Bacillus subtilis ytbE, Uncharacterized oxidoreductase YtbE [O34678]

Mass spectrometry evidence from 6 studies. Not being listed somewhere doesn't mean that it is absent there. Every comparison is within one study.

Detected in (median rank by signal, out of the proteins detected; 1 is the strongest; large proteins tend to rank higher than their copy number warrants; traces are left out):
- cultured cells: rank 820 of 1700 (4 studies, 500 to 1100)
- spores and germinating cells: rank 980 of 1500 (1 study)
- pellicle biofilm: rank 1300 of 2500 (1 study)

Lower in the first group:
- Bacillus subtilis PY79 wild-type cells | 3% ethanol (60 min) vs untreated | 1.6× (n=3)
- Bacillus subtilis PY79 cells with clean deletion of rsbRA-rsbS and all other stressosome components | 3% ethanol (60 min) vs untreated, in stressosome deletion strain | 1.6× (n=3)
- Bacillus subtilis PY79 cells with stop codons in rsbRA and rsbS and deletion of other stressosome components | 3% ethanol (60 min) vs untreated, in rsbRA/rsbS stop-codon strain | 1.6× (n=3)
- pellicle biofilm of Bacillus subtilis NCIB 3610 | 20 h vs 8 h of biofilm growth | 1.8× (n=3)
- pellicle biofilm of Bacillus subtilis NCIB 3610 | 32 h vs 8 h of biofilm growth | 2.3× (n=3)